# Isoform of A0A1D5PR76, Uncharacterized protein (PTPRC) in Gallus gallus

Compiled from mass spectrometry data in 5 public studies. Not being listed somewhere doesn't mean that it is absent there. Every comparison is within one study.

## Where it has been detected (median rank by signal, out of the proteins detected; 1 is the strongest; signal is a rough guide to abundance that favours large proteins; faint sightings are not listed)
bursa of Fabricius (Gallus gallus with Reticuloendotheliosis virus) | #220 of 5600 (1 study)
DT40 cells | #480 of 5100 (2 studies, 380 to 590)

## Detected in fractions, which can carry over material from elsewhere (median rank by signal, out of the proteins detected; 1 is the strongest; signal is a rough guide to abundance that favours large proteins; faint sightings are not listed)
pectoralis major muscle, sarcoplasmic reticulum | #490 of 1700 (1 study)

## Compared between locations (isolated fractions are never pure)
migrasomes (collagen) vs cell body [Gallus gallus embryo cells]: 3.1x higher (n=3)